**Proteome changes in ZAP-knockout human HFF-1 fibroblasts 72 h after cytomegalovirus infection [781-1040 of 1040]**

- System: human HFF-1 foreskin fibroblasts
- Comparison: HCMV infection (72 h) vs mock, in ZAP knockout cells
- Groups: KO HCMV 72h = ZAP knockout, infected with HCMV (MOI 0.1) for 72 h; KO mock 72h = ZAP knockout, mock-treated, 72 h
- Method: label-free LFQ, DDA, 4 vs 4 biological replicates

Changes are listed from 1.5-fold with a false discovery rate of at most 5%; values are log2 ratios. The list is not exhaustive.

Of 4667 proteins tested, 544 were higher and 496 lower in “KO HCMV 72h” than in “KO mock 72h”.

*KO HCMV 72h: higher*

| gene | description | log2 ratio | replicates agreeing |
| --- | --- | --- | --- |
| EBP | 3-beta-hydroxysteroid-Delta(8),Delta(7)-isomerase | +0.7 | 4/4 |
| ECSIT | Evolutionarily conserved signaling intermediate in Toll pathway, mitochondrial | +0.7 | 4/4 |
| SCARB1 | Scavenger receptor class B member 1 | +0.7 | 4/4 |
| SYNGR2 | Synaptogyrin-2 | +0.7 | 4/4 |
| DNAJB12 | DnaJ homolog subfamily B member 12 | +0.7 | 4/4 |
| PSMB10 | Proteasome subunit beta type-10 | +0.7 | 4/4 |
| MPHOSPH10 | U3 small nucleolar ribonucleoprotein protein MPP10 | +0.7 | 4/4 |
| IMP3 | U3 small nucleolar ribonucleoprotein protein IMP3 | +0.7 | 4/4 |
| MSH2 | DNA mismatch repair protein Msh2 | +0.7 | 4/4 |
| EXOSC7 | Exosome complex component RRP42 | +0.7 | 4/4 |
| GRB2 | Growth factor receptor-bound protein 2 | +0.7 | 4/4 |
| FKBP5 | Peptidyl-prolyl cis-trans isomerase FKBP5 | +0.7 | 4/4 |
| TMX1 | Thioredoxin-related transmembrane protein 1 | +0.7 | 4/4 |
| IDH3G | Isocitrate dehydrogenase [NAD] subunit gamma, mitochondrial | +0.7 | 4/4 |
| CDKN2AIPNL | CDKN2AIP N-terminal-like protein | +0.7 | 4/4 |
| RPA3 | Replication protein A 14 kDa subunit | +0.7 | 4/4 |
| CCDC51 | Mitochondrial potassium channel | +0.7 | 4/4 |
| HM13 | Signal peptide peptidase | +0.7 | 4/4 |
| IDH3A | Isocitrate dehydrogenase [NAD] subunit alpha, mitochondrial | +0.7 | 4/4 |
| NDUFAF4 | NADH dehydrogenase [ubiquinone] 1 alpha subcomplex assembly factor 4 | +0.7 | 4/4 |
| DHRS7B | Dehydrogenase/reductase SDR family member 7B | +0.7 | 4/4 |
| NCOA5 | Nuclear receptor coactivator 5 | +0.7 | 4/4 |
| CS | Citrate synthase, mitochondrial | +0.7 | 4/4 |
| ERAP1 | Endoplasmic reticulum aminopeptidase 1 | +0.7 | 4/4 |
| RBBP4 | Histone-binding protein RBBP4 | +0.7 | 4/4 |
| LARS2 | Leucine--tRNA ligase, mitochondrial | +0.7 | 4/4 |
| MTA2 | Metastasis-associated protein MTA2 | +0.7 | 4/4 |
| RRP9 | U3 small nucleolar RNA-interacting protein 2 | +0.7 | 4/4 |
| LETMD1 | LETM1 domain-containing protein 1 | +0.7 | 4/4 |
| FAM8A1 | Protein FAM8A1 | +0.7 | 4/4 |
| RSPRY1 | RING finger and SPRY domain-containing protein 1 | +0.7 | 4/4 |
| SQLE | Squalene monooxygenase | +0.7 | 4/4 |
| PSMB8 | Proteasome subunit beta type-8 | +0.7 | 4/4 |
| MRPS18B | Small ribosomal subunit protein mS40 | +0.7 | 4/4 |
| ACO2 | Aconitate hydratase, mitochondrial | +0.7 | 4/4 |
| INTS11 | Integrator complex subunit 11 | +0.7 | 4/4 |
| HSPA13 | Heat shock 70 kDa protein 13 | +0.7 | 4/4 |
| BCAS2 | Pre-mRNA-splicing factor SPF27 | +0.7 | 4/4 |
| OXA1L | Mitochondrial inner membrane protein OXA1L | +0.6 | 4/4 |
| BAX | Apoptosis regulator BAX | +0.6 | 4/4 |
| ACOT13 | Acyl-coenzyme A thioesterase 13 | +0.6 | 4/4 |
| DNAJA3 | DnaJ homolog subfamily A member 3, mitochondrial | +0.6 | 4/4 |
| TMPO | Lamina-associated polypeptide 2, isoform alpha | +0.6 | 4/4 |
| TMEM87A | Transmembrane protein 87A | +0.6 | 4/4 |
| NHLRC3 | NHL repeat-containing protein 3 | +0.6 | 3/3 |
| MED1 | Mediator of RNA polymerase II transcription subunit 1 | +0.6 | 4/4 |
| COX5A | Cytochrome c oxidase subunit 5A, mitochondrial | +0.6 | 4/4 |
| TRIM33 | E3 ubiquitin-protein ligase TRIM33 | +0.6 | 4/4 |
| FAF2 | FAS-associated factor 2 | +0.6 | 4/4 |
| MPDU1 | Mannose-P-dolichol utilization defect 1 protein | +0.6 | 4/4 |
| MRPS7 | Small ribosomal subunit protein uS7m | +0.6 | 4/4 |
| UQCC1 | Ubiquinol-cytochrome c reductase complex assembly factor 1 | +0.6 | 4/4 |
| EXOSC3 | Exosome complex component RRP40 | +0.6 | 4/4 |
| POLR1A | DNA-directed RNA polymerase I subunit RPA1 | +0.6 | 4/4 |
| CELF1 | CUGBP Elav-like family member 1 | +0.6 | 4/4 |
| TOMM40 | Mitochondrial import receptor subunit TOM40 homolog | +0.6 | 4/4 |
| SHMT2 | Serine hydroxymethyltransferase, mitochondrial | +0.6 | 4/4 |
| SEC24A | Protein transport protein Sec24A | +0.6 | 4/4 |
| UTP6 | U3 small nucleolar RNA-associated protein 6 homolog | +0.6 | 4/4 |
| UTP25 | U3 small nucleolar RNA-associated protein 25 homolog | +0.6 | 4/4 |
| TMF1 | TATA element modulatory factor | +0.6 | 4/4 |
| UBL3 | Ubiquitin-like protein 3 | +0.6 | 4/4 |
| PRPF19 | Pre-mRNA-processing factor 19 | +0.6 | 4/4 |
| MRPL43 | Large ribosomal subunit protein mL43 | +0.6 | 4/4 |
| OCIAD1 | OCIA domain-containing protein 1 | +0.6 | 4/4 |
| ATG9A | Autophagy-related protein 9A | +0.6 | 4/4 |
| ANAPC7 | Anaphase-promoting complex subunit 7 | +0.6 | 4/4 |
| SLMAP | Sarcolemmal membrane-associated protein | +0.6 | 4/4 |
| MSH6 | DNA mismatch repair protein Msh6 | +0.6 | 4/4 |
| BAZ1B | Tyrosine-protein kinase BAZ1B | +0.6 | 4/4 |
| LRBA | Lipopolysaccharide-responsive and beige-like anchor protein | +0.6 | 4/4 |
| PEX14 | Peroxisomal membrane protein PEX14 | +0.6 | 4/4 |
| THEM6 | Protein THEM6 | +0.6 | 4/4 |
| MRPS16 | Small ribosomal subunit protein bS16m | +0.6 | 4/4 |
| MYDGF | Myeloid-derived growth factor | +0.6 | 4/4 |
| PDHX | Pyruvate dehydrogenase protein X component, mitochondrial | +0.6 | 4/4 |
| NDUFAF1 | Complex I intermediate-associated protein 30, mitochondrial | +0.6 | 4/4 |
| LRRC8A | Volume-regulated anion channel subunit LRRC8A | +0.6 | 4/4 |
| MMGT1 | ER membrane protein complex subunit 5 | +0.6 | 4/4 |
| CRNKL1 | Crooked neck-like protein 1 | +0.6 | 4/4 |
| SLC25A11 | Mitochondrial 2-oxoglutarate/malate carrier protein | +0.6 | 4/4 |
| SAFB2 | Scaffold attachment factor B2 | +0.6 | 4/4 |
| APLP2 | Amyloid beta precursor like protein 2 | +0.6 | 4/4 |
| PGAM5 | Serine/threonine-protein phosphatase PGAM5, mitochondrial | +0.6 | 4/4 |
| PC | Pyruvate carboxylase, mitochondrial | +0.6 | 4/4 |
| ODR4 | Protein odr-4 homolog | +0.6 | 4/4 |
| PIGU | GPI-anchor transamidase component PIGU | +0.6 | 4/4 |
| SYMPK | Symplekin | +0.6 | 4/4 |
| PPP4R2 | Serine/threonine-protein phosphatase 4 regulatory subunit 2 | +0.6 | 4/4 |
| SMARCA2 | SWI/SNF-related matrix-associated actin-dependent regulator of chromatin subfamily A member 2 | +0.6 | 4/4 |
| ATAD3A | ATPase family AAA domain-containing protein 3A | +0.6 | 4/4 |
| UTP11 | Probable U3 small nucleolar RNA-associated protein 11 | +0.6 | 4/4 |
| PABPC1/PABPC3 | Polyadenylate-binding protein 1 | +0.6 | 4/4 |
| RFC1 | Replication factor C subunit 1 | +0.6 | 4/4 |
| FNDC3A | Fibronectin type-III domain-containing protein 3A | +0.6 | 4/4 |
| PPHLN1 | Periphilin-1 | +0.6 | 4/4 |
| ZC3H14 | Zinc finger CCCH domain-containing protein 14 | +0.6 | 4/4 |
| RNF40 | E3 ubiquitin-protein ligase BRE1B | +0.6 | 4/4 |
| ATP5MG | ATP synthase F(0) complex subunit g, mitochondrial | +0.6 | 4/4 |
| PDS5B | Sister chromatid cohesion protein PDS5 homolog B | +0.6 | 4/4 |
| ERCC4 | DNA repair endonuclease XPF | +0.6 | 4/4 |
| PHB1 | Prohibitin 1 | +0.6 | 4/4 |
| MCM6 | DNA replication licensing factor MCM6 | +0.6 | 4/4 |
| QSOX2 | Sulfhydryl oxidase 2 | +0.6 | 4/4 |
| PSIP1 | PC4 and SFRS1-interacting protein | +0.6 | 4/4 |
| PIP4K2C | Phosphatidylinositol 5-phosphate 4-kinase type-2 gamma | +0.6 | 4/4 |
| GTF3C3 | General transcription factor 3C polypeptide 3 | +0.6 | 4/4 |
| GPD2 | Glycerol-3-phosphate dehydrogenase, mitochondrial | +0.6 | 4/4 |
| UQCRB | Cytochrome b-c1 complex subunit 7 | +0.6 | 4/4 |
| CNP | 2',3'-cyclic-nucleotide 3'-phosphodiesterase | +0.6 | 4/4 |
| TOMM5 | Mitochondrial import receptor subunit TOM5 homolog | +0.6 | 4/4 |
| SMARCA4 | SWI/SNF-related matrix-associated actin-dependent regulator of chromatin subfamily A member 4 | +0.6 | 4/4 |
| NDUFS6 | NADH dehydrogenase [ubiquinone] iron-sulfur protein 6, mitochondrial | +0.6 | 4/4 |
| ACADS | Short-chain specific acyl-CoA dehydrogenase, mitochondrial | +0.6 | 4/4 |
| TASOR | Protein TASOR | +0.6 | 4/4 |
| DHX8 | ATP-dependent RNA helicase DHX8 | +0.6 | 4/4 |

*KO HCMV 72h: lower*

| gene name | protein name | log2 ratio | replicates agreeing |
| --- | --- | --- | --- |
| C2CD5 | C2 domain-containing protein 5 | -0.7 | 3/3 |
| ENPP1 | Ectonucleotide pyrophosphatase/phosphodiesterase family member 1 | -0.7 | 4/4 |
| PPP1R12C | Protein phosphatase 1 regulatory subunit 12C | -0.7 | 4/4 |
| SEPTIN7 | Septin-7 | -0.7 | 4/4 |
| MAP2K3 | Dual specificity mitogen-activated protein kinase kinase 3 | -0.7 | 4/4 |
| SMPD1 | Sphingomyelin phosphodiesterase | -0.7 | 4/4 |
| CHST14 | Carbohydrate sulfotransferase 14 | -0.7 | 3/3 |
| H1-5 | Histone H1.5 | -0.7 | 4/4 |
| FAT4 | Protocadherin Fat 4 | -0.7 | 2/2 |
| CARNMT1 | Carnosine N-methyltransferase | -0.7 | 3/3 |
| PRKG1 | cGMP-dependent protein kinase 1 | -0.7 | 4/4 |
| IMPDH1 | Inosine-5'-monophosphate dehydrogenase 1 | -0.7 | 4/4 |
| MIF | Macrophage migration inhibitory factor | -0.7 | 4/4 |
| NPTN | Neuroplastin | -0.7 | 4/4 |
| KCMF1 | E3 ubiquitin-protein ligase KCMF1 | -0.7 | 4/4 |
| NF2 | Merlin | -0.7 | 4/4 |
| VPS13C | Intermembrane lipid transfer protein VPS13C | -0.7 | 4/4 |
| SNTB1 | Beta-1-syntrophin | -0.7 | 4/4 |
| ASAP1 | Arf-GAP with SH3 domain, ANK repeat and PH domain-containing protein 1 | -0.7 | 4/4 |
| MAP4 | Microtubule-associated protein 4 | -0.7 | 4/4 |
| NANS | N-acetylneuraminate-9-phosphate synthase | -0.7 | 4/4 |
| TNS1 | Tensin-1 | -0.7 | 4/4 |
| CERCAM | Inactive glycosyltransferase 25 family member 3 | -0.7 | 4/4 |
| SLC6A6 | Sodium- and chloride-dependent taurine transporter | -0.7 | 4/4 |
| PLS3 | Plastin-3 | -0.7 | 4/4 |
| ARPC1B | Actin-related protein 2/3 complex subunit 1B | -0.7 | 4/4 |
| QKI | KH domain-containing RNA-binding protein QKI | -0.7 | 4/4 |
| HDLBP | Vigilin | -0.7 | 4/4 |
| BACC1 | BPTF-associated chromatin complex component 1 | -0.7 | 4/4 |
| NDST1 | Bifunctional heparan sulfate N-deacetylase/N-sulfotransferase 1 | -0.7 | 4/4 |
| CFL1 | Cofilin-1 | -0.7 | 4/4 |
| CLIC4 | Chloride intracellular channel protein 4 | -0.7 | 4/4 |
| SH3D19 | SH3 domain-containing protein 19 | -0.7 | 3/3 |
| EFEMP2 | EGF-containing fibulin-like extracellular matrix protein 2 | -0.7 | 2/2 |
| DST | Dystonin | -0.7 | 4/4 |
| SEC13 | Protein SEC13 homolog | -0.7 | 4/4 |
| CPD | Carboxypeptidase D | -0.7 | 4/4 |
| ACTN4 | Alpha-actinin-4 | -0.7 | 4/4 |
| MRI1 | Methylthioribose-1-phosphate isomerase | -0.7 | 4/4 |
| SRM | Spermidine synthase | -0.7 | 4/4 |
| EML1 | Echinoderm microtubule-associated protein-like 1 | -0.7 | 4/4 |
| ABHD14B | Putative protein-lysine deacylase ABHD14B | -0.7 | 4/4 |
| SLC2A1 | Solute carrier family 2, facilitated glucose transporter member 1 | -0.7 | 4/4 |
| PRKACA | cAMP-dependent protein kinase catalytic subunit alpha | -0.7 | 4/4 |
| FAH | Fumarylacetoacetase | -0.7 | 4/4 |
| LOXL2 | Lysyl oxidase homolog 2 | -0.7 | 4/4 |
| SERPINB6 | Serpin B6 | -0.7 | 4/4 |
| ROCK1 | Rho-associated protein kinase 1 | -0.7 | 4/4 |
| ATXN10 | Ataxin-10 | -0.7 | 4/4 |
| PPP3CA | Protein phosphatase 3 catalytic subunit alpha | -0.7 | 4/4 |
| ATG3 | Ubiquitin-like-conjugating enzyme ATG3 | -0.7 | 4/4 |
| CLASP1 | CLIP-associating protein 1 | -0.7 | 4/4 |
| WNK1 | Serine/threonine-protein kinase WNK1 | -0.7 | 4/4 |
| COPZ2 | Coatomer subunit zeta-2 | -0.7 | 3/3 |
| EML3 | Echinoderm microtubule-associated protein-like 3 | -0.7 | 4/4 |
| SH3BP4 | SH3 domain-binding protein 4 | -0.7 | 4/4 |
| RRAS | Ras-related protein R-Ras | -0.7 | 4/4 |
| RRBP1 | Ribosome-binding protein 1 | -0.7 | 4/4 |
| GPSM1 | G-protein-signaling modulator 1 | -0.7 | 4/4 |
| CARM1 | Histone-arginine methyltransferase CARM1 | -0.7 | 4/4 |
| L1CAM | Neural cell adhesion molecule L1 | -0.7 | 4/4 |
| TOM1L2 | TOM1-like protein 2 | -0.7 | 4/4 |
| LRRFIP2 | Leucine-rich repeat flightless-interacting protein 2 | -0.7 | 4/4 |
| SRGAP1 | SLIT-ROBO Rho GTPase-activating protein 1 | -0.7 | 4/4 |
| SEC24D | Protein transport protein Sec24D | -0.7 | 4/4 |
| PEBP1 | Phosphatidylethanolamine-binding protein 1 | -0.7 | 4/4 |
| MGARP | Protein MGARP | -0.7 | 4/4 |
| DDT/DDTL | D-dopachrome decarboxylase | -0.7 | 4/4 |
| ISYNA1 | Inositol-3-phosphate synthase 1 | -0.7 | 4/4 |
| AKT1 | RAC-alpha serine/threonine-protein kinase | -0.7 | 4/4 |
| CYBRD1 | Plasma membrane ascorbate-dependent reductase CYBRD1 | -0.6 | 4/4 |
| PARK7 | Parkinson disease protein 7 | -0.6 | 4/4 |
| FNDC3B | Fibronectin type III domain-containing protein 3B | -0.6 | 4/4 |
| GPX4 | Phospholipid hydroperoxide glutathione peroxidase GPX4 | -0.6 | 2/2 |
| RIN1 | Ras and Rab interactor 1 | -0.6 | 4/4 |
| SRR | Serine racemase | -0.6 | 2/2 |
| EPS8L2 | Epidermal growth factor receptor kinase substrate 8-like protein 2 | -0.6 | 4/4 |
| TRIOBP | TRIO and F-actin-binding protein | -0.6 | 4/4 |
| MARK3 | MAP/microtubule affinity-regulating kinase 3 | -0.6 | 3/3 |
| NUCKS1 | Nuclear ubiquitous casein and cyclin-dependent kinase substrate 1 | -0.6 | 4/4 |
| SHOC2 | Leucine-rich repeat protein SHOC-2 | -0.6 | 4/4 |
| CDH13 | Cadherin-13 | -0.6 | 4/4 |
| CRIM1 | Cysteine-rich motor neuron 1 protein | -0.6 | 2/2 |
| ARHGEF12 | Rho guanine nucleotide exchange factor 12 | -0.6 | 4/4 |
| CD151 | CD151 antigen | -0.6 | 4/4 |
| GPX8 | Probable glutathione peroxidase 8 | -0.6 | 4/4 |
| HEBP2 | Heme-binding protein 2 | -0.6 | 4/4 |
| AKR7A2 | Aflatoxin B1 aldehyde reductase member 2 | -0.6 | 4/4 |
| HSPA2 | Heat shock-related 70 kDa protein 2 | -0.6 | 4/4 |
| UGDH | UDP-glucose 6-dehydrogenase | -0.6 | 4/4 |
| SGTB | Small glutamine-rich tetratricopeptide repeat-containing protein beta | -0.6 | 4/4 |
| STAT3 | Signal transducer and activator of transcription 3 | -0.6 | 4/4 |
| CDC42BPB | Serine/threonine-protein kinase MRCK beta | -0.6 | 4/4 |
| ANXA6 | Annexin A6 | -0.6 | 4/4 |
| ASS1 | Argininosuccinate synthase | -0.6 | 4/4 |
| PLEKHA6 | Pleckstrin homology domain-containing family A member 6 | -0.6 | 4/4 |
| RSU1 | Ras suppressor protein 1 | -0.6 | 4/4 |
| HEATR5A | HEAT repeat-containing protein 5A | -0.6 | 4/4 |
| ARFGAP2 | ADP-ribosylation factor GTPase-activating protein 2 | -0.6 | 4/4 |
| NT5C | 5'(3')-deoxyribonucleotidase, cytosolic type | -0.6 | 3/3 |
| TCEAL4 | Transcription elongation factor A protein-like 4 | -0.6 | 3/3 |
| KRT19 | Keratin, type I cytoskeletal 19 | -0.6 | 4/4 |
| IQSEC1 | IQ motif and SEC7 domain-containing protein 1 | -0.6 | 2/2 |
| TAGLN2 | Transgelin-2 | -0.6 | 4/4 |
| TUBB | Tubulin beta chain | -0.6 | 4/4 |
| TNS2 | Tensin-2 | -0.6 | 2/2 |
| EPM2AIP1 | EPM2A-interacting protein 1 | -0.6 | 4/4 |
| LIMS1 | LIM and senescent cell antigen-like-containing domain protein 1 | -0.6 | 4/4 |
| ATM | Serine-protein kinase ATM | -0.6 | 4/4 |
| CUL4B | Cullin-4B | -0.6 | 4/4 |
| PPP2R5D | Serine/threonine-protein phosphatase 2A 56 kDa regulatory subunit delta isoform | -0.6 | 4/4 |
| PYCARD | Apoptosis-associated speck-like protein containing a CARD | -0.6 | 4/4 |
| FLNC | Filamin-C | -0.6 | 4/4 |
| PPP4R1 | Serine/threonine-protein phosphatase 4 regulatory subunit 1 | -0.6 | 4/4 |
| PFN2 | Profilin-2 | -0.6 | 4/4 |
| TNKS1BP1 | 182 kDa tankyrase-1-binding protein | -0.6 | 4/4 |
| TXNRD1 | Thioredoxin reductase 1, cytoplasmic | -0.6 | 4/4 |
| ADH5 | Alcohol dehydrogenase class-3 | -0.6 | 4/4 |
| PTGFRN | Prostaglandin F2 receptor negative regulator | -0.6 | 4/4 |
| COL18A1 | Collagen alpha-1(XVIII) chain | -0.6 | 4/4 |
| PPME1 | Protein phosphatase methylesterase 1 | -0.6 | 4/4 |
| ANXA1 | Annexin A1 | -0.6 | 4/4 |
| MYO1B | Unconventional myosin-Ib | -0.6 | 4/4 |
| PLCB3 | 1-phosphatidylinositol 4,5-bisphosphate phosphodiesterase beta-3 | -0.6 | 4/4 |
| GPX1 | Glutathione peroxidase 1 | -0.6 | 4/4 |
| TALDO1 | Transaldolase | -0.6 | 4/4 |
| ARHGEF17 | Rho guanine nucleotide exchange factor 17 | -0.6 | 4/4 |
| RNH1 | Ribonuclease inhibitor | -0.6 | 4/4 |
| NT5DC2 | 5'-nucleotidase domain-containing protein 2 | -0.6 | 4/4 |
| NEK9 | Serine/threonine-protein kinase Nek9 | -0.6 | 4/4 |
| SNTB2 | Beta-2-syntrophin | -0.6 | 4/4 |
| SYNJ2 | Synaptojanin-2 | -0.6 | 4/4 |
| MSRB3 | Methionine-R-sulfoxide reductase B3 | -0.6 | 4/4 |
| CDC42BPA | Serine/threonine-protein kinase MRCK alpha | -0.6 | 4/4 |
| CAVIN1 | Caveolae-associated protein 1 | -0.6 | 4/4 |
| COPE | Coatomer subunit epsilon | -0.6 | 4/4 |
| ANXA5 | Annexin A5 | -0.6 | 4/4 |
| Q6ZSR9 | Uncharacterized protein FLJ45252 | -0.6 | 4/4 |
| HINT1 | Adenosine 5'-monophosphoramidase HINT1 | -0.6 | 4/4 |
| ACTR3 | Actin-related protein 3 | -0.6 | 4/4 |
| CNN1 | Calponin-1 | -0.6 | 4/4 |
| CHMP3 | Charged multivesicular body protein 3 | -0.6 | 2/2 |
| PPIA | Peptidyl-prolyl cis-trans isomerase A | -0.6 | 4/4 |
| S100A6 | Protein S100-A6 | -0.6 | 4/4 |